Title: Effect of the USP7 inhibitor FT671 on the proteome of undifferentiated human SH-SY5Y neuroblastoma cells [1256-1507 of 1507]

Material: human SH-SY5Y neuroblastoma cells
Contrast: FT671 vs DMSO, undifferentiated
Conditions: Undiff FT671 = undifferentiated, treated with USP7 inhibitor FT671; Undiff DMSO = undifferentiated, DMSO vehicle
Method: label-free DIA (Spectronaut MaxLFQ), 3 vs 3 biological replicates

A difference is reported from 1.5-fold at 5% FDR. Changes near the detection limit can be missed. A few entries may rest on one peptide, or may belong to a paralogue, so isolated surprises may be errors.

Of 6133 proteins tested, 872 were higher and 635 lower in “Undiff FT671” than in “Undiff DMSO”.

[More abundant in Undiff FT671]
SLAIN2 SLAIN motif-containing protein 2 [Q9P270]	1.7×, 3/3 agree, q=0.004
PALLD Palladin [Q8WX93]	1.7×, 3/3 agree, q=8e-05
RAB30 Ras-related protein Rab-30 [Q15771]	1.7×, 3/3 agree, q=0.02
HS1BP3 HCLS1-binding protein 3 [Q53T59]	1.7×, 3/3 agree, q=0.004
ALDH1B1 Aldehyde dehydrogenase X, mitochondrial [P30837]	1.7×, 3/3 agree, q=0.003
RSU1 Ras suppressor protein 1 [Q15404]	1.7×, 3/3 agree, q=0.003
HEATR5A HEAT repeat-containing protein 5A [Q86XA9]	1.7×, 3/3 agree, q=0.004
SLC25A10 Mitochondrial dicarboxylate carrier [Q9UBX3]	1.7×, 3/3 agree, q=0.0002
GPX7 Glutathione peroxidase 7 [Q96SL4]	1.7×, 3/3 agree, q=0.01
MYO5A Unconventional myosin-Va [Q9Y4I1]	1.7×, 3/3 agree, q=0.02
MRPL27 Large ribosomal subunit protein bL27m [Q9P0M9]	1.7×, 3/3 agree, q=0.02
FUT11 GDP-fucose protein O-fucosyltransferase 4 [Q495W5]	1.7×, 3/3 agree, q=0.03
SLC25A24 Mitochondrial adenyl nucleotide antiporter SLC25A24 [Q6NUK1]	1.7×, 3/3 agree, q=3e-05
ZC2HC1A Zinc finger C2HC domain-containing protein 1A [Q96GY0]	1.7×, 3/3 agree, q=0.0008
CLIP1 CAP-Gly domain-containing linker protein 1 [P30622]	1.7×, 3/3 agree, q=0.02
NDUFA13 NADH dehydrogenase [ubiquinone] 1 alpha subcomplex subunit 13 [Q9P0J0]	1.7×, 3/3 agree, q=0.006
DDAH2 Putative hydrolase DDAH2 [O95865]	1.7×, 3/3 agree, q=9e-05
SPG7 Mitochondrial inner membrane m-AAA protease component paraplegin [Q9UQ90]	1.7×, 3/3 agree, q=0.05
KIAA0930 Uncharacterized protein KIAA0930 [Q6ICG6]	1.7×, 3/3 agree, q=0.04
SORBS3 Vinexin [O60504]	1.7×, 3/3 agree, q=0.001
UQCR10 Cytochrome b-c1 complex subunit 9 [Q9UDW1]	1.7×, 3/3 agree, q=0.03
CTNNB1 Catenin beta-1 [P35222]	1.7×, 3/3 agree, q=0.0002
ARPC1B Actin-related protein 2/3 complex subunit 1B [O15143]	1.7×, 3/3 agree, q=0.0003
NAT14 Probable N-acetyltransferase 14 [Q8WUY8]	1.7×, 3/3 agree, q=0.002
CRAT Carnitine O-acetyltransferase [P43155]	1.7×, 3/3 agree, q=0.008
PSPH Phosphoserine phosphatase [P78330]	1.7×, 3/3 agree, q=5e-05
COX15 Heme A synthase COX15 [Q7KZN9]	1.7×, 3/3 agree, q=0.02
ZNRD2 Protein ZNRD2 [O60232]	1.7×, 3/3 agree, q=0.02
ITGA1 Integrin alpha-1 [P56199]	1.7×, 3/3 agree, q=8e-05
MAPKAPK3 MAP kinase-activated protein kinase 3 [Q16644]	1.7×, 3/3 agree, q=0.04
TMEM205 Transmembrane protein 205 [Q6UW68]	1.7×, 3/3 agree, q=0.01
FAH Fumarylacetoacetase [P16930]	1.7×, 3/3 agree, q=0.003
TRAPPC1 Trafficking protein particle complex subunit 1 [Q9Y5R8]	1.7×, 3/3 agree, q=0.003
RAB11FIP1 Rab11 family-interacting protein 1 [Q6WKZ4]	1.7×, 3/3 agree, q=0.002
VASP Vasodilator-stimulated phosphoprotein [P50552]	1.6×, 3/3 agree, q=0.0006
ATP6V0D1 V-type proton ATPase subunit d 1 [P61421]	1.6×, 3/3 agree, q=0.0001
SEC61A1 Protein transport protein Sec61 subunit alpha isoform 1 [P61619]	1.6×, 3/3 agree, q=0.0001
VCL Vinculin [P18206]	1.6×, 3/3 agree, q=1e-05
PDIA5 Protein disulfide-isomerase A5 [Q14554]	1.6×, 3/3 agree, q=0.002
RAB6A Ras-related protein Rab-6A [P20340]	1.6×, 3/3 agree, q=3e-05
MRPL24 Large ribosomal subunit protein uL24m [Q96A35]	1.6×, 3/3 agree, q=0.001
CTIF CBP80/20-dependent translation initiation factor [O43310]	1.6×, 3/3 agree, q=0.02
TPM1 Tropomyosin alpha-1 chain [P09493]	1.6×, 3/3 agree, q=4e-05
SPATA20 Spermatogenesis-associated protein 20 [Q8TB22]	1.6×, 3/3 agree, q=0.04
GALK1 Galactokinase [P51570]	1.6×, 3/3 agree, q=0.0002
BLVRA Biliverdin reductase A [P53004]	1.6×, 3/3 agree, q=1e-05
TXN Thioredoxin [P10599]	1.6×, 3/3 agree, q=9e-05
PLEKHO2 Pleckstrin homology domain-containing family O member 2 [Q8TD55]	1.6×, 3/3 agree, q=0.004
PKD2 Polycystin-2 [Q13563]	1.6×, 3/3 agree, q=0.007
SUCLG1 Succinate--CoA ligase [ADP/GDP-forming] subunit alpha, mitochondrial [P53597]	1.6×, 3/3 agree, q=0.001
LRPAP1 Alpha-2-macroglobulin receptor-associated protein [P30533]	1.6×, 3/3 agree, q=0.002
PIK3R2 Phosphatidylinositol 3-kinase regulatory subunit beta [O00459]	1.6×, 3/3 agree, q=0.05
TUBB2A Tubulin beta-2A chain [Q13885]	1.6×, 3/3 agree, q=0.0005
SMARCA2 SWI/SNF-related matrix-associated actin-dependent regulator of chromatin subfamily A member 2 [P51531]	1.6×, 3/3 agree, q=0.04
SH3PXD2A SH3 and PX domain-containing protein 2A [Q5TCZ1]	1.6×, 3/3 agree, q=0.01
RTCA RNA 3'-terminal phosphate cyclase [O00442]	1.6×, 3/3 agree, q=0.008
GLO1 Lactoylglutathione lyase [Q04760]	1.6×, 3/3 agree, q=0.0005
TUBB6 Tubulin beta-6 chain [Q9BUF5]	1.6×, 3/3 agree, q=0.02
APBA1 Amyloid-beta A4 precursor protein-binding family A member 1 [Q02410]	1.6×, 3/3 agree, q=0.04
TMEM11 Transmembrane protein 11, mitochondrial [P17152]	1.6×, 3/3 agree, q=0.01
PLBD2 Putative phospholipase B-like 2 [Q8NHP8]	1.6×, 3/3 agree, q=0.0002
RNF213 E3 ubiquitin-protein ligase RNF213 [Q63HN8]	1.6×, 3/3 agree, q=0.001
SNX4 Sorting nexin-4 [O95219]	1.6×, 3/3 agree, q=0.0003
PRXL2A Peroxiredoxin-like 2A [Q9BRX8]	1.6×, 3/3 agree, q=0.0002
PARL Presenilin-associated rhomboid-like protein, mitochondrial [Q9H300]	1.6×, 3/3 agree, q=0.05
PFKL ATP-dependent 6-phosphofructokinase, liver type [P17858]	1.6×, 3/3 agree, q=0.0001
BOLA3 BolA-like protein 3 [Q53S33]	1.6×, 3/3 agree, q=0.04
HIP1R Huntingtin-interacting protein 1-related protein [O75146]	1.6×, 3/3 agree, q=0.002
ATP5F1C ATP synthase F(1) complex subunit gamma, mitochondrial [P36542]	1.6×, 3/3 agree, q=2e-05
NTAN1 Protein N-terminal asparagine amidohydrolase [Q96AB6]	1.6×, 3/3 agree, q=0.02
GBE1 1,4-alpha-glucan-branching enzyme [Q04446]	1.6×, 3/3 agree, q=0.0007
RPL35 Large ribosomal subunit protein uL29 [P42766]	1.6×, 3/3 agree, q=0.0007
HSPA5 Endoplasmic reticulum chaperone BiP [P11021]	1.6×, 3/3 agree, q=1e-05
NAGK N-acetyl-D-glucosamine kinase [Q9UJ70]	1.6×, 3/3 agree, q=8e-05
YIF1B Protein YIF1B [Q5BJH7]	1.6×, 3/3 agree, q=0.002
FILIP1L Filamin A-interacting protein 1-like [Q4L180]	1.6×, 3/3 agree, q=0.002
CTNNA1 Catenin alpha-1 [P35221]	1.6×, 3/3 agree, q=4e-05
CRLF3 Cytokine receptor-like factor 3 [Q8IUI8]	1.6×, 3/3 agree, q=0.04
ECHS1 Enoyl-CoA hydratase, mitochondrial [P30084]	1.6×, 3/3 agree, q=0.004
ZNF280D Zinc finger protein 280D [Q6N043]	1.6×, 3/3 agree, q=0.04
ARL6IP5 PRA1 family protein 3 [O75915]	1.6×, 3/3 agree, q=0.0004
SNX9 Sorting nexin-9 [Q9Y5X1]	1.6×, 3/3 agree, q=0.0006
EHD4 EH domain-containing protein 4 [Q9H223]	1.6×, 3/3 agree, q=0.0005
FLNB Filamin-B [O75369]	1.6×, 3/3 agree, q=2e-05
CD151 CD151 antigen [P48509]	1.6×, 3/3 agree, q=0.01
PDLIM7 PDZ and LIM domain protein 7 [Q9NR12]	1.6×, 3/3 agree, q=0.0007
MYLK Myosin light chain kinase, smooth muscle [Q15746]	1.6×, 3/3 agree, q=0.0007
MAPKAPK2 MAP kinase-activated protein kinase 2 [P49137]	1.6×, 3/3 agree, q=0.01
NENF Neudesin [Q9UMX5]	1.6×, 3/3 agree, q=0.001
SORCS1 VPS10 domain-containing receptor SorCS1 [Q8WY21]	1.6×, 3/3 agree, q=9e-05
GNS N-acetylglucosamine-6-sulfatase [P15586]	1.6×, 3/3 agree, q=0.001
ABHD14B Putative protein-lysine deacylase ABHD14B [Q96IU4]	1.6×, 3/3 agree, q=0.003
SCARB2 Lysosome membrane protein 2 [Q14108]	1.6×, 3/3 agree, q=0.0001
ANXA5 Annexin A5 [P08758]	1.6×, 3/3 agree, q=2e-05
GALNT2 Polypeptide N-acetylgalactosaminyltransferase 2 [Q10471]	1.6×, 3/3 agree, q=0.0005
PPP1R13B Apoptosis-stimulating of p53 protein 1 [Q96KQ4]	1.6×, 3/3 agree, q=0.003
ABCB6 ATP-binding cassette sub-family B member 6 [Q9NP58]	1.6×, 3/3 agree, q=0.01
PHPT1 14 kDa phosphohistidine phosphatase [Q9NRX4]	1.6×, 3/3 agree, q=0.008
FNBP1L Formin-binding protein 1-like [Q5T0N5]	1.6×, 3/3 agree, q=0.001
WIPF1 WAS/WASL-interacting protein family member 1 [O43516]	1.6×, 3/3 agree, q=0.0008
MPDU1 Mannose-P-dolichol utilization defect 1 protein [O75352]	1.6×, 3/3 agree, q=0.01
RABIF Guanine nucleotide exchange factor MSS4 [P47224]	1.6×, 3/3 agree, q=0.02
TMEM35A Novel acetylcholine receptor chaperone [Q53FP2]	1.6×, 3/3 agree, q=0.02
ETHE1 Persulfide dioxygenase ETHE1, mitochondrial [O95571]	1.6×, 3/3 agree, q=0.001
RCN1 Reticulocalbin-1 [Q15293]	1.6×, 3/3 agree, q=6e-05
GNA13 Guanine nucleotide-binding protein subunit alpha-13 [Q14344]	1.6×, 3/3 agree, q=0.003
SLC25A5 ADP/ATP translocase 2 [P05141]	1.6×, 3/3 agree, q=0.0005
COA3 Cytochrome c oxidase assembly factor 3 homolog, mitochondrial [Q9Y2R0]	1.6×, 3/3 agree, q=0.0005
RNPEP Aminopeptidase B [Q9H4A4]	1.6×, 3/3 agree, q=0.0001
FKBP10 Peptidyl-prolyl cis-trans isomerase FKBP10 [Q96AY3]	1.6×, 3/3 agree, q=0.0006
ELAVL4 ELAV-like protein 4 [P26378]	1.6×, 3/3 agree, q=5e-05
SLC27A4 Long-chain fatty acid transport protein 4 [Q6P1M0]	1.6×, 3/3 agree, q=0.005
NDUFA6 NADH dehydrogenase [ubiquinone] 1 alpha subcomplex subunit 6 [P56556]	1.6×, 3/3 agree, q=0.03
MYO9B Unconventional myosin-IXb [Q13459]	1.6×, 3/3 agree, q=0.002
PTGFRN Prostaglandin F2 receptor negative regulator [Q9P2B2]	1.6×, 3/3 agree, q=0.0002
TRAPPC3 Trafficking protein particle complex subunit 3 [O43617]	1.6×, 3/3 agree, q=0.0003
AK3 GTP:AMP phosphotransferase AK3, mitochondrial [Q9UIJ7]	1.6×, 3/3 agree, q=0.0001
CACNA2D1 Voltage-dependent calcium channel subunit alpha-2/delta-1 [P54289]	1.6×, 3/3 agree, q=3e-05
SLC25A22 Mitochondrial glutamate carrier 1 [Q9H936]	1.6×, 3/3 agree, q=0.0007
COTL1 Coactosin-like protein [Q14019]	1.6×, 3/3 agree, q=0.002
AKT1 RAC-alpha serine/threonine-protein kinase [P31749]	1.6×, 3/3 agree, q=0.001
DNAJC13 DnaJ homolog subfamily C member 13 [O75165]	1.6×, 3/3 agree, q=0.0003
UNC119B Protein unc-119 homolog B [A6NIH7]	1.6×, 3/3 agree, q=0.0006
SELENOH Selenoprotein H [Q8IZQ5]	1.6×, 3/3 agree, q=0.005
AP2M1 AP-2 complex subunit mu [Q96CW1]	1.6×, 3/3 agree, q=0.0007
NT5DC2 5'-nucleotidase domain-containing protein 2 [Q9H857]	1.6×, 3/3 agree, q=0.0002
PRR36 Proline-rich protein 36 [Q9H6K5]	1.6×, 3/3 agree, q=0.04
RAB32 Ras-related protein Rab-32 [Q13637]	1.6×, 3/3 agree, q=0.0006
GFAP Glial fibrillary acidic protein [P14136]	1.6×, 3/3 agree, q=0.01
AGPAT1 1-acyl-sn-glycerol-3-phosphate acyltransferase alpha [Q99943]	1.6×, 3/3 agree, q=0.02
REEP6 Receptor expression-enhancing protein 6 [Q96HR9]	1.6×, 3/3 agree, q=0.03
HS2ST1 Heparan sulfate 2-O-sulfotransferase 1 [Q7LGA3]	1.6×, 3/3 agree, q=0.04
VPS33A Vacuolar protein sorting-associated protein 33A [Q96AX1]	1.6×, 3/3 agree, q=0.009
MT-CO3 Cytochrome c oxidase subunit 3 [P00414]	1.6×, 3/3 agree, q=0.02
MAVS Mitochondrial antiviral-signaling protein [Q7Z434]	1.6×, 3/3 agree, q=0.0008
ASCC1 Activating signal cointegrator 1 complex subunit 1 [Q8N9N2]	1.6×, 3/3 agree, q=0.001
NIBAN2 Protein Niban 2 [Q96TA1]	1.6×, 3/3 agree, q=0.0004
A0A6Q8PF18 readthrough, Tripartite motif-containing protein 2	1.6×, 3/3 agree, q=0.0008
RRAS2 Ras-related protein R-Ras2 [P62070]	1.6×, 3/3 agree, q=0.002
LIMS1 LIM and senescent cell antigen-like-containing domain protein 1 [P48059]	1.5×, 3/3 agree, q=0.005
PGS1 CDP-diacylglycerol--glycerol-3-phosphate 3-phosphatidyltransferase, mitochondrial [Q32NB8]	1.5×, 3/3 agree, q=0.04
MAP4K4 Mitogen-activated protein kinase kinase kinase kinase 4 [O95819]	1.5×, 3/3 agree, q=0.001
GLRX Glutaredoxin-1 [P35754]	1.5×, 3/3 agree, q=0.01
POGLUT3 Protein O-glucosyltransferase 3 [Q7Z4H8]	1.5×, 3/3 agree, q=0.0004
HADHB Trifunctional enzyme subunit beta, mitochondrial [P55084]	1.5×, 3/3 agree, q=0.0003
MAP4 Isoform of P27816, Microtubule-associated protein [E7EVA0]	1.5×, 3/3 agree, q=8e-05
CPNE3 Copine-3 [O75131]	1.5×, 3/3 agree, q=0.0008
MRPL10 Large ribosomal subunit protein uL10m [Q7Z7H8]	1.5×, 3/3 agree, q=0.001
ATP5PO ATP synthase peripheral stalk subunit OSCP, mitochondrial [P48047]	1.5×, 3/3 agree, q=0.0007
WIPF2 WAS/WASL-interacting protein family member 2 [Q8TF74]	1.5×, 3/3 agree, q=0.003
FAM50A Protein FAM50A [Q14320]	1.5×, 3/3 agree, q=0.0007
NRGN Neurogranin [Q92686]	1.5×, 3/3 agree, q=0.0005
PHB2 Prohibitin-2 [Q99623]	1.5×, 3/3 agree, q=0.002
MYO18A Unconventional myosin-XVIIIa [Q92614]	1.5×, 3/3 agree, q=0.005
SCARF2 Scavenger receptor class F member 2 [Q96GP6]	1.5×, 3/3 agree, q=0.04
PYCR3 Pyrroline-5-carboxylate reductase 3 [Q53H96]	1.5×, 3/3 agree, q=0.03
IRS2 Insulin receptor substrate 2 [Q9Y4H2]	1.5×, 3/3 agree, q=0.02
UTP11 Probable U3 small nucleolar RNA-associated protein 11 [Q9Y3A2]	1.5×, 3/3 agree, q=0.007
MRPL55 Large ribosomal subunit protein mL55 [Q7Z7F7]	1.5×, 3/3 agree, q=0.02
ELMO2 Engulfment and cell motility protein 2 [Q96JJ3]	1.5×, 3/3 agree, q=0.004
NDUFA10 NADH dehydrogenase [ubiquinone] 1 alpha subcomplex subunit 10, mitochondrial [O95299]	1.5×, 3/3 agree, q=0.0005
CORO7 Coronin-7 [P57737]	1.5×, 3/3 agree, q=0.0002
ARMCX3 Armadillo repeat-containing X-linked protein 3 [Q9UH62]	1.5×, 3/3 agree, q=0.007
TBK1 Serine/threonine-protein kinase TBK1 [Q9UHD2]	1.5×, 3/3 agree, q=0.002
CRABP1 Cellular retinoic acid-binding protein 1 [P29762]	1.5×, 3/3 agree, q=0.0001
AK1 Adenylate kinase isoenzyme 1 [P00568]	1.5×, 3/3 agree, q=0.0006
HARS2 Histidine--tRNA ligase, mitochondrial [P49590]	1.5×, 3/3 agree, q=0.002
GAA Lysosomal alpha-glucosidase [P10253]	1.5×, 3/3 agree, q=0.0003
SCCPDH Saccharopine dehydrogenase-like oxidoreductase [Q8NBX0]	1.5×, 3/3 agree, q=0.04
MEF2D Myocyte-specific enhancer factor 2D [Q14814]	1.5×, 3/3 agree, q=0.002
LAMP1 Lysosome-associated membrane glycoprotein 1 [P11279]	1.5×, 3/3 agree, q=0.002
CBR1 Carbonyl reductase [NADPH] 1 [P16152]	1.5×, 3/3 agree, q=0.0004
MRPL22 Large ribosomal subunit protein uL22m [Q9NWU5]	1.5×, 3/3 agree, q=0.005
OAT Ornithine aminotransferase, mitochondrial [P04181]	1.5×, 3/3 agree, q=0.004
CS Citrate synthase, mitochondrial [O75390]	1.5×, 3/3 agree, q=0.0001
FAHD1 Oxaloacetate tautomerase FAHD1, mitochondrial [Q6P587]	1.5×, 3/3 agree, q=0.001
PDIA4 Protein disulfide-isomerase A4 [P13667]	1.5×, 3/3 agree, q=2e-05
PACS1 Phosphofurin acidic cluster sorting protein 1 [Q6VY07]	1.5×, 3/3 agree, q=0.0004
ACTR2 Actin-related protein 2 [P61160]	1.5×, 3/3 agree, q=9e-05
ERP44 Endoplasmic reticulum resident protein 44 [Q9BS26]	1.5×, 3/3 agree, q=0.001
UNC5C Netrin receptor UNC5C [O95185]	1.5×, 3/3 agree, q=0.002
STUB1 E3 ubiquitin-protein ligase CHIP [Q9UNE7]	1.5×, 3/3 agree, q=0.002

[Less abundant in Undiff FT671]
HMGCS1 Hydroxymethylglutaryl-CoA synthase, cytoplasmic [Q01581]	1.5×, 3/3 agree, q=0.003
PRRC2B Protein PRRC2B [Q5JSZ5]	1.5×, 3/3 agree, q=0.02
PTBP2 Polypyrimidine tract-binding protein 2 [Q9UKA9]	1.5×, 3/3 agree, q=0.02
SCAF4 SR-related and CTD-associated factor 4 [O95104]	1.5×, 3/3 agree, q=0.0007
APOE Apolipoprotein E [P02649]	1.5×, 3/3 agree, q=0.0008
MTA3 Metastasis-associated protein MTA3 [Q9BTC8]	1.5×, 3/3 agree, q=0.01
ZNF622 Cytoplasmic 60S subunit biogenesis factor ZNF622 [Q969S3]	1.5×, 3/3 agree, q=0.006
MSH3 DNA mismatch repair protein Msh3 [P20585]	1.5×, 3/3 agree, q=0.007
DHX38 Pre-mRNA-splicing factor ATP-dependent RNA helicase PRP16 [Q92620]	1.5×, 3/3 agree, q=0.0002
HAUS4 HAUS augmin-like complex subunit 4 [Q9H6D7]	1.5×, 3/3 agree, q=0.01
ANAPC7 Anaphase-promoting complex subunit 7 [Q9UJX3]	1.5×, 3/3 agree, q=0.03
ARFIP2 Arfaptin-2 [P53365]	1.5×, 3/3 agree, q=0.006
NAP1L1 Nucleosome assembly protein 1-like 1 [P55209]	1.5×, 3/3 agree, q=0.002
C8orf33 UPF0488 protein C8orf33 [Q9H7E9]	1.5×, 3/3 agree, q=0.008
KIN DNA/RNA-binding protein KIN17 [O60870]	1.5×, 3/3 agree, q=0.02
ORC6 Origin recognition complex subunit 6 [Q9Y5N6]	1.5×, 3/3 agree, q=0.006
NOP16 Nucleolar protein 16 [Q9Y3C1]	1.5×, 3/3 agree, q=0.05
MAGOH Protein mago nashi homolog [P61326]	1.5×, 3/3 agree, q=0.02
STARD7 StAR-related lipid transfer protein 7, mitochondrial [Q9NQZ5]	1.5×, 3/3 agree, q=0.02
PPIE Peptidyl-prolyl cis-trans isomerase E [Q9UNP9]	1.5×, 3/3 agree, q=0.002
ZC3H15 Zinc finger CCCH domain-containing protein 15 [Q8WU90]	1.5×, 3/3 agree, q=0.02
LRWD1 Leucine-rich repeat and WD repeat-containing protein 1 [Q9UFC0]	1.5×, 3/3 agree, q=0.003
MEX3A RNA-binding protein MEX3A [A1L020]	1.5×, 3/3 agree, q=0.002
ZMYND8 MYND-type zinc finger-containing chromatin reader ZMYND8 [Q9ULU4]	1.5×, 3/3 agree, q=0.002
TRIP13 Pachytene checkpoint protein 2 homolog [Q15645]	1.5×, 3/3 agree, q=0.002
UMPS Uridine 5'-monophosphate synthase [P11172]	1.5×, 3/3 agree, q=0.0002
ACP1 Low molecular weight phosphotyrosine protein phosphatase [P24666]	1.5×, 3/3 agree, q=0.0004
UBAP2 Ubiquitin-associated protein 2 [Q5T6F2]	1.5×, 3/3 agree, q=0.01
KIFC1 Kinesin-like protein KIFC1 [Q9BW19]	1.5×, 3/3 agree, q=0.007
SIK3 Serine/threonine-protein kinase SIK3 [Q9Y2K2]	1.5×, 2/2 agree, q=0.04
NME4 Nucleoside diphosphate kinase, mitochondrial [O00746]	1.5×, 3/3 agree, q=0.0001
LTN1 E3 ubiquitin-protein ligase listerin [O94822]	1.5×, 3/3 agree, q=0.009
EIF4EBP1 Eukaryotic translation initiation factor 4E-binding protein 1 [Q13541]	1.5×, 3/3 agree, q=0.001
FSD1 Fibronectin type III and SPRY domain-containing protein 1 [Q9BTV5]	1.5×, 3/3 agree, q=0.03
CPSF3 Cleavage and polyadenylation specificity factor subunit 3 [Q9UKF6]	1.5×, 3/3 agree, q=0.003
MCM4 DNA replication licensing factor MCM4 [P33991]	1.5×, 3/3 agree, q=0.0002
ZC3H4 Zinc finger CCCH domain-containing protein 4 [Q9UPT8]	1.5×, 3/3 agree, q=0.0004
CNOT2 CCR4-NOT transcription complex subunit 2 [Q9NZN8]	1.5×, 3/3 agree, q=0.01
RTF1 RNA polymerase-associated protein RTF1 homolog [Q92541]	1.5×, 3/3 agree, q=0.0003
MKI67 Proliferation marker protein Ki-67 [P46013]	1.5×, 3/3 agree, q=5e-05
PCNP PEST proteolytic signal-containing nuclear protein [Q8WW12]	1.5×, 3/3 agree, q=0.0002
PPIL4 Peptidyl-prolyl cis-trans isomerase-like 4 [Q8WUA2]	1.5×, 3/3 agree, q=0.002
NFIC Nuclear factor 1 C-type [P08651]	1.5×, 3/3 agree, q=0.01
OARD1 ADP-ribose glycohydrolase OARD1 [Q9Y530]	1.5×, 3/3 agree, q=0.05
ANKRD17 Ankyrin repeat domain-containing protein 17 [O75179]	1.5×, 3/3 agree, q=0.002
TOMM22 Mitochondrial import receptor subunit TOM22 homolog [Q9NS69]	1.5×, 3/3 agree, q=0.007
ATRX Transcriptional regulator ATRX [P46100]	1.5×, 3/3 agree, q=0.0001
ABCF1 ATP-binding cassette sub-family F member 1 [Q8NE71]	1.5×, 3/3 agree, q=7e-05
RAP1GAP2 Rap1 GTPase-activating protein 2 [Q684P5]	1.5×, 3/3 agree, q=0.03
SYNE2 Nesprin-2 [Q8WXH0]	1.5×, 3/3 agree, q=0.0001
CENPC Centromere protein C [Q03188]	1.5×, 3/3 agree, q=0.02
EXOSC2 Exosome complex component RRP4 [Q13868]	1.5×, 3/3 agree, q=0.01
ASF1A Histone chaperone ASF1A [Q9Y294]	1.5×, 3/3 agree, q=0.006
NUDCD1 NudC domain-containing protein 1 [Q96RS6]	1.5×, 3/3 agree, q=0.01
TTC23L Tetratricopeptide repeat protein 23-like [Q6PF05]	1.5×, 3/3 agree, q=0.04
CPSF2 Cleavage and polyadenylation specificity factor subunit 2 [Q9P2I0]	1.5×, 3/3 agree, q=0.002
PBK Lymphokine-activated killer T-cell-originated protein kinase [Q96KB5]	1.5×, 3/3 agree, q=0.002
PLRG1 Pleiotropic regulator 1 [O43660]	1.5×, 3/3 agree, q=0.004
EXOSC10 Exosome complex component 10 [Q01780]	1.5×, 3/3 agree, q=0.0005
SRP14 Signal recognition particle 14 kDa protein [P37108]	1.5×, 3/3 agree, q=0.0003
GPC6 Glypican-6 [Q9Y625]	1.5×, 3/3 agree, q=0.002
ANAPC5 Anaphase-promoting complex subunit 5 [Q9UJX4]	1.5×, 3/3 agree, q=0.02
ELP2 Elongator complex protein 2 [Q6IA86]	1.5×, 3/3 agree, q=0.001
EIF3M Eukaryotic translation initiation factor 3 subunit M [Q7L2H7]	1.5×, 3/3 agree, q=0.004
PAPOLA Poly(A) polymerase alpha [P51003]	1.5×, 3/3 agree, q=0.0002
LLGL1 Lethal(2) giant larvae protein homolog 1 [Q15334]	1.5×, 3/3 agree, q=0.006
DDX46 Probable ATP-dependent RNA helicase DDX46 [Q7L014]	1.5×, 3/3 agree, q=0.0001
PAICS Bifunctional phosphoribosylaminoimidazole carboxylase/phosphoribosylaminoimidazole succinocarboxamide synthetase [P22234]	1.5×, 3/3 agree, q=0.0001
RANBP9 Ran-binding protein 9 [Q96S59]	1.5×, 3/3 agree, q=0.03
INTS11 Integrator complex subunit 11 [Q5TA45]	1.5×, 3/3 agree, q=0.02